**ULK1 (Serine/threonine-protein kinase ULK1), Homo sapiens**

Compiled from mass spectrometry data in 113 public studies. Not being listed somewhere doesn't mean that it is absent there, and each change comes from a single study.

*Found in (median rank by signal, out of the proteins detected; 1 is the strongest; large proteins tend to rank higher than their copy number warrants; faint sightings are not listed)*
hCMEC/D3 cells | #550 of 3200 (1 study)
lymphoma cell lines | #2200 of 9100 (1 study)
D283 Med cells | #2400 of 9600 (1 study)
22Rv1 cells | #2200 of 6100 (2 studies, 840 to 3600)
OE19 cells | #2100 of 3200 (1 study)
trophectoderm-like cells | #3700 of 8600 (1 study)
PC-3 cells | #3400 of 7000 (2 studies, 3300 to 3600)
prefrontal cortex | #3900 of 8500 (1 study)
PANC-1 cells | #3900 of 8500 (2 studies, 2300 to 5500)
organotypic epidermis | #3600 of 6700 (1 study)
MOLT-4 cells | #3100 of 5000 (1 study)
T-ALL cells | #3900 of 7500 (1 study)
A375 cells | #4100 of 8000 (2 studies, 4000 to 4300)
AML cells | #3800 of 6000 (1 study)
Jurkat cells | #4400 of 7700 (1 study)
HFFF-TERT fibroblasts (Homo sapiens with Human betaherpesvirus 5) | #4400 of 7800 (1 study)
GAMG cells | #4500 of 7400 (1 study)
iPSC-derived neurons | #4800 of 8200 (2 studies, 4600 to 5000)
MEL202 R625G-DEG cells | #4900 of 7900 (1 study)
hESC-derived organoids | #4600 of 7200 (1 study)
HEK293T cells | #4600 of 7000 (2 studies, 4000 to 5200)
iPSC-derived dopaminergic neurons | #5200 of 8800 (1 study)
induced pluripotent stem cells | #5000 of 8000 (4 studies, 4700 to 6100)
glioma stem cells | #4800 of 7000 (1 study)
MCF7 cells | #5000 of 7800 (7 studies, 2500 to 5800)
HEK293 cells | #5300 of 8400 (6 studies, 3900 to 6300)
white matter | #4800 of 6900 (1 study)
HepG2 cells | #5200 of 7800 (1 study)
renal proximal tubular epithelial cells | #5100 of 7500 (1 study)
Huh7 cells | #6000 of 10000 (2 studies, 5700 to 6200)
urothelial cells | #5100 of 7500 (1 study)
renal proximal tubular epithelial cells (Homo sapiens with BK polyomavirus) | #5200 of 7500 (1 study)
urothelial cells (Homo sapiens with BK polyomavirus) | #5200 of 7500 (1 study)
A549 cells | #5400 of 8100 (2 studies, 5300 to 5400)
kidney tubular epithelial cells | #5800 of 9200 (1 study)
BT-20 cells | #5500 of 8100 (1 study)
COR-L24 cells | #5600 of 8500 (1 study)
U2OS cells | #5800 of 8700 (1 study)
A549 cells (Homo sapiens with Influenza A virus) | #5800 of 8600 (1 study)
embryoid bodies | #6200 of 9500 (1 study)
embryonic stem cells | #6200 of 8900 (1 study)
Merkel cell carcinoma xenograft tumor (Homo sapiens with Mus musculus) | #7000 of 11000 (1 study)
MDA-MB-468 cells | #7300 of 11000 (1 study)

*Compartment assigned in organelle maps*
cytosol, including cytoskeleton | HCC827 cells
cytosol | HEK293 cells
Golgi apparatus (UniProt gives cytoplasm and cytosol) | iNeurons

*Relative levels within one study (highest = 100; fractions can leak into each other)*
MCF7 cells 100, SK-BR-3 cells 64, HCC1187 cells 57, LCC2 cells 56, down to HCC1937 cells 38
MCF7 cells 100, HCC1419 cells 98, T47D cells 75, HCC1143 cells 71, down to SUM149PT cells 40
SUM185PE cells 100, MDA-MB-453 cells 67, BT-549 cells 52, HCC1599 cells 50, down to HCC2157 cells 41
COG-LL-317 cells 100, MOLT-13 cells 99, Jurkat cells 90, CCRF-HSB-2 cells 89, down to TANOUE cells 40

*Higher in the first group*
gefitinib (24 h) vs untreated, both with control siRNA — human A431 epidermoid carcinoma cells — 1.3x (n=3)
gefitinib (48 h) vs untreated, both with control siRNA — human A431 epidermoid carcinoma cells — 1.5x (n=3)
gefitinib (48 h) vs untreated, both with BCL6 siRNA — human A431 epidermoid carcinoma cells — 1.3x (n=3)
adrenocortical tumour vs normal adrenal tissue — adrenal gland tissue from children — 1.5x (n=32)
TGS1 knockdown vs control shRNA — human acute myeloid leukaemia cells — 2.3x (n=3)
Torin plus ATR inhibitor vs Torin alone — cultured human cells (FamC set) — 1.5x (n=4)
gefitinib-resistant HCC827/GR vs parental HCC827 — human HCC827 lung adenocarcinoma cells — 2.9x (n=3)
auxin-induced UPF1 depletion (24 h) vs DMSO — human HCT116 cells with auxin-inducible degron-tagged UPF1 — 1.6x (n=4)
MG132 (from 2 h after infection) vs no MG132, in vaccinia virus infection at 12 h — human HFFF-TERT fibroblasts — 1.4x (n=3)
RSL3 vs vehicle (DMSO) — human HT-1080 fibrosarcoma cells — 1.3x (n=3)
day 14 of neuronal induction vs undifferentiated iPSCs — human iPSC-derived cells carrying doxycycline-inducible NGN2, cultured feeder-free — 1.6x (n=3)
iPSC 201B7 vs parental dermal fibroblasts — human induced pluripotent stem cells 201B7 vs human dermal fibroblasts HDF1388 in culture — 4.2x (n=3)
aortic valve stenosis vs mitral valve regurgitation — left ventricular myocardial tissue of human adults — 2.3x (n=17)
MALAT1 knockdown vs negative control — human LM3 hepatocellular carcinoma cells — quantified only in MALAT1 knockdown (n=3)
10 nM R1881 vs ethanol vehicle — human LNCaP cells grown in charcoal-stripped serum medium — 1.7x (n=3)
IFN-γ (48 h) vs no IFN-γ, both with PTP4A1 siRNA — human NCI-H1944 lung adenocarcinoma cells — 1.4x (n=3)
sotorasib (3 days) vs DMSO — human pancreatic ductal adenocarcinoma cells — 2x (n=3)
5 uM brequinar (24 h) vs DMSO — human PaTu-8988T pancreatic cancer cells — 1.4x (n=3)
compound T (48 h) vs DMSO — human PC3 cells — 1.5x (n=3)
day 3 vs day 0 of neuronal induction, 2D culture — human ReNcell neural stem cells differentiated into neurons — 1.4x (n=2)
day 8 vs day 0 of neuronal induction, 2D culture — human ReNcell neural stem cells differentiated into neurons — 1.4x (n=2)
10 µM TBBPA vs DMSO (8 days) — in vitro differentiated human SGBS adipocytes — 1.5x (n=4)
10 µM TCBPA vs DMSO (8 days) — in vitro differentiated human SGBS adipocytes — 1.5x (n=4)
DOT1L inhibitor plus EZH2 inhibitor vs DMSO — human SU-DHL-6 diffuse large B cell lymphoma cells — 1.7x (n=4)
hypoxia vs normoxia, both at pH 6.4 — human SW1222 colorectal cancer cells — 1.6x (n=3)

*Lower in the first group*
gemcitabine (20 nM, 24 h) vs untreated — human A375 melanoma cells — 1.8x (n=3)
influenza A virus infection (18 h) vs mock — human A549 cells — 1.8x (n=3)
doxycycline-induced SPG7 E409Q vs uninduced (DMSO) — human HEK cells with inducible His-tagged SPG7 — 1.7x (n=5)
Inflachromene (5 days) vs untreated — proliferative early-passage human IMR90 lung fibroblasts — 1.6x (n=3)
DMAG-17 (3 days) vs untreated — proliferative early-passage human IMR90 lung fibroblasts — 1.6x (n=3)
day 28 of neuronal differentiation vs undifferentiated iPSCs — human KOLF2.1J iPSCs differentiated into neurons in culture — 1.6x (n=5)
co-culture with neural progenitor cells vs spheroids alone — human MCF-7 breast cancer cells FACS-sorted from 3D spheroids — 2.1x (n=4)
long-term estrogen-deprived (LTED) vs parental, both serum-starved and unstimulated — human MCF7 breast cancer cells — 1.8x (n=3)
E14 (1 µM, 18 h) vs DMSO — human MM.1S multiple myeloma cells — 2.3x (n=4)
MVA infection (12 h) vs mock-infected (12 h) — PMA-differentiated human THP-1 macrophages — 1.4x (n=2)
MVA infection with cytosine arabinoside (12 h) vs mock-infected (12 h) — PMA-differentiated human THP-1 macrophages — 1.5x (n=2)
TBXT-inhibiting DARPin D4 vs control DARPin E3_5, both with IGFBP3 knockout — human UM-Chor1 chordoma cells expressing Cas9 — 1.7x (n=3)

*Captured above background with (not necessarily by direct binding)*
N-terminally tagged ULK1 pull-down vs HA-miniTURBO-GFP — anti-HA affinity purifications from human cells stably expressing HA-tagged constructs — 28x (n=3)
C-terminally tagged ULK1 pull-down vs HA-miniTURBO-GFP — anti-HA affinity purifications from human cells stably expressing HA-tagged constructs — 42x (n=3)
N-terminally tagged ATG13 pull-down vs HA-miniTURBO-GFP — anti-HA affinity purifications from human cells stably expressing HA-tagged constructs — 5.3x (n=3)
C-terminally tagged ATG13 pull-down vs HA-miniTURBO-GFP — anti-HA affinity purifications from human cells stably expressing HA-tagged constructs — 3.8x (n=3); this study has 6 more such comparisons
GFP-FIP200 pull-down vs GFP alone, complete medium — GFP-Trap pull-downs from doxycycline-induced human Flp-In T-REx 293 cells — 270x (n=3)
GFP-FIP200 pull-down vs GFP alone, EBSS starvation for 2 h — GFP-Trap pull-downs from doxycycline-induced human Flp-In T-REx 293 cells — 300x (n=3)
SH-SZT2 pull-down (starved) vs SH-GFP pull-down — anti-Strep pull-downs from human HEK293 Flp-In T-REx cells inducibly expressing SH-tagged bait — quantified only in SZT2 starved (n=6)
APEX2-ULK1 vs APEX2 alone, both with non-targeting siRNA — APEX2 proximity-labelling streptavidin pull-downs from human HEK293 Flp-In T-REx cells — 20x (n=3)
APEX2-ULK1 vs APEX2 alone, both with FIP200 siRNA — APEX2 proximity-labelling streptavidin pull-downs from human HEK293 Flp-In T-REx cells — 16x (n=3)
HA-GABARAP-L2 WT pull-down vs HA-only control — anti-HA pull-downs from human HEK293T cells — quantified only in GABARAP-L2 WT (n=3)
HA-GABARAP-L2 S87/88A pull-down vs HA-only control — anti-HA pull-downs from human HEK293T cells — quantified only in S87/88A (n=3)
APEX2-LC3B pull-down vs APEX2 alone — streptavidin pull-downs from VPS37A knockout human U-2 OS cells expressing FLAG-APEX2, starved for 90 min — quantified only in APEX2-LC3B (n=3)
APEX2-ULK1 wild type vs APEX2 alone, both tethered to mitochondria — APEX2 proximity-labelling streptavidin pull-downs from human U2OS Flp-In T-REx cells expressing mitochondria-anchored FRB-FIS1 — 15x (n=3)
APEX2-ULK1-K46I vs APEX2 alone, both tethered to mitochondria — APEX2 proximity-labelling streptavidin pull-downs from human U2OS Flp-In T-REx cells expressing mitochondria-anchored FRB-FIS1 — 13x (n=3)

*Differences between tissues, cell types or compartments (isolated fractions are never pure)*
late vs early endosomes, infected without amphotericin B — Homo sapiens A549 cells — 2.2x higher (n=3)
nucleus vs cytosol, resting cells — Homo sapiens CD4+ T cells — 2.2x lower (n=3)
membrane/organelle fraction vs cytosol, resting cells — Homo sapiens CD4+ T cells — 1.6x lower (n=3)

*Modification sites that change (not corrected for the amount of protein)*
S403 phosphorylation (O75385): 10% serum (10 min) vs untreated — human DLD-1 cells — 3.2x lower (n=4)
S403 phosphorylation (O75385): 10% serum (10 min) vs untreated — human ML-1 cells — 31x lower (n=4)
S405 phosphorylation (O75385): 10% serum (10 min) vs untreated — human cardiac myocytes (HCM) in culture — 5.4x lower (n=4)
S450 phosphorylation (O75385): HBSS starvation (1 h) vs fed DMEM — human A549 cells — 3x lower (n=6)
S450 phosphorylation (O75385): orthochromatic stage vs polychromatophilic stage — FACS-sorted erythroid cells from in vitro differentiation of human CD34+ hematopoietic stem and progenitor cells — 3.6x higher (n=4)
S450 phosphorylation (O75385): DYRK1A(WT)-SFB overexpression vs parental — human RPE-1 retinal pigment epithelial cells — 1.3x higher (n=4)
S450 phosphorylation (O75385): kinase-dead DYRK1A(K188R)-SFB vs wild-type DYRK1A-SFB overexpression — human RPE-1 retinal pigment epithelial cells — 1.4x lower (n=4)
S450 phosphorylation (O75385): hypertonic shock for 5 min vs untreated control — human WTC11 induced pluripotent stem cells in pluripotency medium — 20x higher (n=4)
S467 phosphorylation (O75385): okadaic acid vs untreated — human retinal pigment epithelial cells — 1.3x lower (n=3)
S467 and/or S469 phosphorylation (O75385): 10 µM ALGERNON (72 h) vs untreated — human U251 glioblastoma cells — 1.6x lower (n=4)
S469 phosphorylation (O75385): 10% serum (10 min) vs untreated — human cardiac myocytes (HCM) in culture — 2.3x lower (n=4)
S469 phosphorylation (O75385): 10% serum (10 min) vs untreated — human HepG2 cells — 1.6x lower (n=4)
S469 phosphorylation (O75385): 10% serum (10 min) vs untreated — human ML-1 cells — 1.7x lower (n=4)
S469 phosphorylation (O75385): lapatinib (24 h) vs DMSO — human OE19 oesophageal adenocarcinoma cells — 2.3x higher (n=3)
S469 phosphorylation (O75385): okadaic acid vs untreated — human retinal pigment epithelial cells — 1.7x lower (n=3)
S477 and/or S479 phosphorylation (O75385): HBSS starvation (1 h) vs fed DMEM — human A549 cells — 2.8x lower (n=6)
S477 and/or S479 phosphorylation (O75385): 10% serum (10 min) vs untreated — human cardiac myocytes (HCM) in culture — 1.6x higher (n=4)
S477 and/or S479 phosphorylation (O75385): differentiated adipocytes (solvent) vs preadipocytes — differentiated human SGBS adipocytes at day 12 vs human SGBS preadipocytes — quantified only in preadipocytes (n=4)
S477 and/or S479 phosphorylation (O75385): 10 µM ALGERNON (72 h) vs untreated — human U251 glioblastoma cells — 1.7x lower (n=4)
S522 phosphorylation (O75385): 10% serum (10 min) vs untreated — human cardiac myocytes (HCM) in culture — 2.1x higher (n=4)
S533 phosphorylation (O75385): MRTX1257 (24 h) vs DMSO — human SW837 colorectal cancer cells — 1.6x higher (n=4)
S533 phosphorylation (O75385): MRTX1257 (72 h) vs DMSO — human SW837 colorectal cancer cells — 1.9x higher (n=4)
S538 phosphorylation (O75385): DYRK1B-SFB overexpression (doxycycline, 36 h) vs DYRK1B control line — human RPE1 epithelial cells — 1.7x higher (n=2)
S544 phosphorylation (O75385): 10% serum (10 min) vs untreated — human ML-1 cells — 2x lower (n=4)
S556 phosphorylation (O75385): hypoxia and glucose deprivation vs normoxia and glucose-replete — human 5637 bladder cancer cells — 2x higher (n=3)
S556 phosphorylation (O75385): activation for 6 h vs unstimulated — human Jurkat T cells — 2.1x lower (n=3)
S556 phosphorylation (O75385): 10% serum (10 min) vs untreated — human ML-1 cells — 1.7x higher (n=4)
S556 phosphorylation (O75385): lapatinib (24 h) vs DMSO — human OE19 oesophageal adenocarcinoma cells — 2.6x higher (n=3)
S556 phosphorylation (O75385): LB-100 (4 µM, 12 h) vs untreated — human SW-480 colorectal adenocarcinoma cells — 2.3x higher (n=4)
S588 phosphorylation (O75385): HBSS starvation (1 h) vs fed DMEM — human A549 cells — 3.1x lower (n=6)
S588 phosphorylation (O75385): 10% serum (10 min) vs untreated — human DLD-1 cells — 2.5x lower (n=4)
S623 phosphorylation (O75385): 10% serum (10 min) vs untreated — human DLD-1 cells — 1.7x higher (n=4)
S623 phosphorylation (O75385): orthochromatic stage vs polychromatophilic stage — FACS-sorted erythroid cells from in vitro differentiation of human CD34+ hematopoietic stem and progenitor cells — 2.8x higher (n=4)
S623 phosphorylation (O75385): MRTX1257 (24 h) vs DMSO — human NCI-H358 lung cancer cells — 1.5x lower (n=4)
S623 phosphorylation (O75385): 10% serum (10 min) vs untreated — human HaCaT cells — 1.8x higher (n=4)
S623 phosphorylation (O75385): 10% serum (10 min) vs untreated — human ML-1 cells — 1.8x higher (n=4)
S623 phosphorylation (O75385): cisplatin for 24 h vs untreated, V5-CT45 cells — human OVCAR5 ovarian cancer cells — 2.4x lower (n=4)
S623 phosphorylation (O75385): USP7 inhibitor (2 h) vs untreated — human retinal pigment epithelial cells — 1.3x higher (n=3)
S623 phosphorylation (O75385): SCF (8 min) vs untreated — human skin-derived mast cells cultured from skin — 3.6x higher (n=3)
S623 phosphorylation (O75385): SCF (30 min) vs untreated — human skin-derived mast cells cultured from skin — 4.1x higher (n=3)
S623 phosphorylation (O75385): SCF (8 min) vs untreated — human skin-derived mast cells cultured from foreskin tissue — 3.6x higher (n=3)
S623 phosphorylation (O75385): SCF (30 min) vs untreated — human skin-derived mast cells cultured from foreskin tissue — 4.1x higher (n=3)
S638 phosphorylation (O75385): cisplatin for 24 h vs untreated, V5-CT45 cells — human OVCAR5 ovarian cancer cells — 1.8x lower (n=4)
S638 phosphorylation (O75385): 10 µM L41 (72 h) vs untreated — human U251 glioblastoma cells — 1.8x lower (n=4)
S638 phosphorylation (O75385): 10 µM ALGERNON (72 h) vs untreated — human U251 glioblastoma cells — 1.7x lower (n=4)
S694 phosphorylation (O75385): vvDD-IL2 vaccinia virus infection vs mock — human PANC-1 pancreatic carcinoma cells — 1.5x lower (n=4)
S716 phosphorylation (O75385): SARS-CoV-2 infection (24 h) vs mock — human A549-ACE2 cells — 1.6x lower (n=3)
S716 phosphorylation (O75385): 10% serum (10 min) vs untreated — human cardiac myocytes (HCM) in culture — 27x lower (n=4)
S716 phosphorylation (O75385): cisplatin for 24 h vs untreated, V5 control cells — human OVCAR5 ovarian cancer cells — 2.2x higher (n=4)
S716 phosphorylation (O75385): 10 µM ALGERNON (72 h) vs untreated — human U251 glioblastoma cells — 1.6x lower (n=4)
S719 phosphorylation (O75385): SARS-CoV-2 infection (24 h) vs mock — human A549-ACE2 cells — 1.6x lower (n=3)
S719 phosphorylation (O75385): cisplatin for 24 h vs untreated, V5-CT45 cells — human OVCAR5 ovarian cancer cells — quantified only in CT45 cisplatin 24h (n=4)
S719 phosphorylation (O75385): 10 µM ALGERNON (72 h) vs untreated — human U251 glioblastoma cells — 1.6x lower (n=4)
S736 phosphorylation (O75385): 10% serum (10 min) vs untreated — human cardiac myocytes (HCM) in culture — 3.6x lower (n=4)
S736 phosphorylation (O75385): 10% serum (10 min) vs untreated — human DLD-1 cells — 4x lower (n=4)
S736 phosphorylation (O75385): 10% serum (10 min) vs untreated — human ML-1 cells — 1.8x lower (n=4)
S758 phosphorylation (O75385): HBSS starvation (1 h) vs fed DMEM — human A549 cells — 2.1x lower (n=6)
S758 phosphorylation (O75385): 10% serum (10 min) vs untreated — human HaCaT cells — 9.1x lower (n=4)
S761 phosphorylation (O75385): 10% serum (10 min) vs untreated — human BT-474 cells — 48x higher (n=4)
S775 phosphorylation (O75385): 10% serum (10 min) vs untreated — human cardiac myocytes (HCM) in culture — 3.4x higher (n=4)
S775 phosphorylation (O75385): 10% serum (10 min) vs untreated — human DLD-1 cells — 26x higher (n=4)
S775 phosphorylation (O75385): 10% serum (10 min) vs untreated — human HaCaT cells — 19x higher (n=4)
S775 phosphorylation (O75385): 10% serum (10 min) vs untreated — human ML-1 cells — 24x higher (n=4)
T401 phosphorylation (O75385): MRTX1257 (24 h) vs DMSO — human SW837 colorectal cancer cells — 1.9x higher (n=4)
T456 phosphorylation (O75385): 10% serum (10 min) vs untreated — human BT-474 cells — 3.8x lower (n=4)
T456 phosphorylation (O75385): monkeypox virus infection (24 h) vs mock — human foreskin fibroblast HFF-1 cells — quantified only in MPXV 24 h (n=5)
T468 phosphorylation (O75385): CRP-XL (10 µg/ml, 5 min) vs resting — washed blood platelets from healthy adult volunteers — 1.4x lower (n=5)
T468 phosphorylation (O75385): lapatinib (24 h) vs DMSO — human OE19 oesophageal adenocarcinoma cells — 2.2x higher (n=3)
T468 phosphorylation (O75385): DYRK1B-SFB overexpression (doxycycline, 36 h) vs DYRK1B control line — human RPE1 epithelial cells — 1.4x lower (n=2)
T625 phosphorylation (O75385): 2 µM rosiglitazone vs solvent control — differentiated human SGBS adipocytes at day 12 — quantified only in rosiglitazone (n=4)
T636 phosphorylation (O75385): 10% serum (10 min) vs untreated — human DLD-1 cells — 27x lower (n=4)
T660 phosphorylation (O75385): HBSS starvation (1 h) vs fed DMEM — human A549 cells — 2.4x lower (n=6)
T660 phosphorylation (O75385): differentiated adipocytes (solvent) vs preadipocytes — differentiated human SGBS adipocytes at day 12 vs human SGBS preadipocytes — 4.2x higher (n=4)
T660 phosphorylation (O75385): MRTX1257 (24 h) vs DMSO — human SW837 colorectal cancer cells — 1.3x higher (n=4)
T660 phosphorylation (O75385): 10 µM ALGERNON (72 h) vs untreated — human U251 glioblastoma cells — 1.8x lower (n=4)
T717 phosphorylation (O75385): cisplatin for 24 h vs untreated, V5 control cells — human OVCAR5 ovarian cancer cells — quantified only in V5 cisplatin 24h (n=4)